Title: CD22, B-cell receptor CD22, Homo sapiens

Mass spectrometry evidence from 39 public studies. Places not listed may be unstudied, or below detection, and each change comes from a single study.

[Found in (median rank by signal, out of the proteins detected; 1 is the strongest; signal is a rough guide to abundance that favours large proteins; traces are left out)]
B cells	rank 380 of 4400 (2 studies, 280 to 480)
naive B cells	rank 510 of 3300 (2 studies, 400 to 620)
HMy2.C1R cells	rank 800 of 7700 (1 study)
SEM cells	rank 1100 of 8100 (1 study)
OCI-Ly1 cells	rank 1300 of 7900 (1 study)
tonsil	rank 1600 of 5000 (1 study)
C1R cells	rank 1200 of 2200 (1 study)
skin-derived mast cells	rank 1900 of 4100 (1 study)
T2 cells	rank 2200 of 4700 (1 study)
Ramos cells	rank 2500 of 5500 (4 studies, 2100 to 3200)
Burkitt lymphoma tumor	rank 2300 of 4900 (1 study)
RS4;11 cells	rank 2600 of 5800 (1 study)
peripheral blood mononuclear cells	rank 2700 of 5500 (4 studies, 1400 to 4000)
THP-1 macrophages (Homo sapiens with Vaccinia virus)	rank 3500 of 7200 (1 study)
SD-1 cells	rank 3200 of 5700 (1 study)
THP-1 macrophages	rank 3600 of 6300 (2 studies)
monocyte-derived macrophages	rank 3500 of 5500 (2 studies, 2400 to 4600)
NALM-6 cells	rank 4600 of 8100 (1 study)
HT-1080 cells	rank 5200 of 8200 (1 study)
LPS141 cells	rank 5600 of 8200 (1 study)
SK-MEL-2 cells	rank 5600 of 8000 (1 study)
colorectal tumor	rank 6700 of 10000 (1 study)

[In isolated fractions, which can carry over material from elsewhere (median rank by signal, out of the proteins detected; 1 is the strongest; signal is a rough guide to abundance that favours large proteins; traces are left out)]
B cells, cell surface	rank 2 of 380 (1 study)
B cells, cell surface (Homo sapiens with Human gammaherpesvirus 4)	rank 3 of 410 (1 study)
BJAB cells, cell surface	rank 36 of 940 (1 study)
ARH-77 cells, cell surface	rank 65 of 2500 (1 study)
BV-173 cells, cell surface	rank 71 of 2500 (1 study)
BEL-1 cells, cell surface	rank 77 of 2300 (1 study)
REH cells, cell surface	rank 88 of 2300 (1 study)
SUP-B15 cells, cell surface	rank 98 of 2300 (1 study)
B-ALL cell lines, cell surface	rank 66 of 750 (1 study)
RS4;11 cells, cell surface	rank 130 of 2600 (1 study)
SEM cells, cell surface	rank 120 of 2400 (1 study)
EBV B lymphoblastoid cells, cell surface	rank 140 of 2700 (1 study)
KOPN-8 cells, cell surface	rank 190 of 2100 (1 study)
TOM-1 cells, cell surface	rank 340 of 2300 (1 study)
MIA PaCa-2 cells, cell surface	rank 390 of 1300 (1 study)

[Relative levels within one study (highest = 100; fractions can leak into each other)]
haematopoietic and lymphoid cancer cell lines 100, biliary tract cancer cell lines 66, bone cancer cell lines 26, autonomic ganglia cancer cell lines 24, down to thyroid cancer cells 11
REH cells cell surface 100, SEM cells cell surface 88, BEL-1 cells cell surface 83, SUP-B15 cells cell surface 76, down to TOM-1 cells cell surface 24
MHH-CALL-2 cells 100, KOPN-8 cells 74, COG-LL-394h cells 68, MHH-CALL-4 cells 66, down to Jurkat cells 10

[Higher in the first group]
cell surface-enriched proteins from primary human CD14+ monocytes cultured overnight | IFNα2a vs untreated | 1.5-fold (n=5)
human JeKo-1 mantle cell lymphoma cells with CRISPR activation | RNF19B activation vs non-targeting control, both after CTL019 CAR-T cells | 10-fold (n=3)
human MDA-MB-231 breast cancer cells | palbociclib (7 days) vs DMSO, in serum-containing medium | 1.7-fold (n=2)
human MDA-MB-231 breast cancer cells | palbociclib (7 days) vs DMSO, serum-free medium for the last 24 h | 1.9-fold (n=3)
human SU-DHL-6 diffuse large B cell lymphoma cells | DOT1L inhibitor vs DMSO | 1.6-fold (n=4)
human SU-DHL-6 diffuse large B cell lymphoma cells | EZH2 inhibitor vs DMSO | 1.6-fold (n=4)
human SU-DHL-6 diffuse large B cell lymphoma cells | DOT1L inhibitor plus EZH2 inhibitor vs DMSO | 1.9-fold (n=4)
PMA-differentiated human THP-1 macrophages | MVA infection (12 h) vs mock-infected (12 h) | 1.5-fold (n=2)

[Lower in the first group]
primary B cells isolated from human peripheral blood and cultured | EBV infection (2 days) vs uninfected | 1.4-fold (n=3)
primary B cells isolated from human peripheral blood and cultured | EBV infection (4 days) vs uninfected | 2.7-fold (n=3)
primary B cells isolated from human peripheral blood and cultured | EBV infection (7 days) vs uninfected | 3.1-fold (n=3)
primary B cells isolated from human peripheral blood and cultured | EBV infection (14 days) vs uninfected | 4-fold (n=3)
primary B cells isolated from human peripheral blood and cultured | EBV infection (28 days) vs uninfected | 4.3-fold (n=3)
chromatin fraction of human BLaER1 cells | 24 h after induction vs uninduced, both DMSO vehicle | 2.5-fold (n=3)
human OCI-Ly18 diffuse large B cell lymphoma cells | EZH2 inhibitor vs DMSO | 1.6-fold (n=4)
human OCI-Ly18 diffuse large B cell lymphoma cells | DOT1L inhibitor plus EZH2 inhibitor vs DMSO | 1.8-fold (n=4)

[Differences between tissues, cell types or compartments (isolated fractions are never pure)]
Homo sapiens | CD8+ T cells vs B cells | quantified only in B cells (n=4)

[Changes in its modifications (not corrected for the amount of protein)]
S717 phosphorylation (P20273): human OVCAR5 ovarian cancer cells | cisplatin for 24 h vs untreated, V5-CT45 cells | 1.8-fold higher (n=4)
S729 phosphorylation (P20273): human skin-derived mast cells cultured from skin | SCF (8 min) vs untreated | quantified only in SCF 8 min (n=3)
S729 phosphorylation (P20273): human skin-derived mast cells cultured from foreskin tissue | SCF (8 min) vs untreated | quantified only in SCF 8 min (n=3)
Y796 tyrosine phosphorylation (P20273): human DOHH2 B-cell lymphoma cells | CSK inhibitor (15 min) vs DMSO | 2.1-fold higher (n=3)
Y796 tyrosine phosphorylation (P20273): human HBL1 B-cell lymphoma cells | CSK inhibitor (15 min) vs DMSO | 3-fold higher (n=3)
Y796 tyrosine phosphorylation (P20273): human HBL1 B-cell lymphoma cells | CSK inhibitor (120 min) vs DMSO | 1.6-fold higher (n=3)
Y796 tyrosine phosphorylation (P20273): human TMD8 B-cell lymphoma cells expressing analog-sensitive CSK-T266G | 3-IB-PP1 (15 min) vs DMSO | 4.4-fold higher (n=2)
Y796 tyrosine phosphorylation (P20273): human TMD8 B-cell lymphoma cells | CSK inhibitor (15 min) vs DMSO | 4.3-fold higher (n=3)
Y842 phosphorylation (P20273): human skin-derived mast cells cultured from skin | SCF (8 min) vs untreated | quantified only in SCF 8 min (n=3)
Y842 phosphorylation (P20273): human skin-derived mast cells cultured from skin | SCF (30 min) vs untreated | quantified only in SCF 30 min (n=3)
Y842 phosphorylation (P20273): human skin-derived mast cells cultured from foreskin tissue | SCF (8 min) vs untreated | quantified only in SCF 8 min (n=3)
Y842 phosphorylation (P20273): human skin-derived mast cells cultured from foreskin tissue | SCF (30 min) vs untreated | quantified only in SCF 30 min (n=3)
Y842 tyrosine phosphorylation (P20273): human TMD8 B-cell lymphoma cells expressing analog-sensitive CSK-T266G | 3-IB-PP1 (15 min) vs DMSO | 5.4-fold higher (n=2)
Y842 tyrosine phosphorylation (P20273): human TMD8 B-cell lymphoma cells expressing analog-sensitive CSK-T266G | 3-IB-PP1 (120 min) vs DMSO | 2.7-fold higher (n=2)
Y842 tyrosine phosphorylation (P20273): human TMD8 B-cell lymphoma cells | CSK inhibitor (15 min) vs DMSO | 5.8-fold higher (n=3)
Y842 tyrosine phosphorylation (P20273): human TMD8 B-cell lymphoma cells | CSK inhibitor (120 min) vs DMSO | 1.7-fold higher (n=3)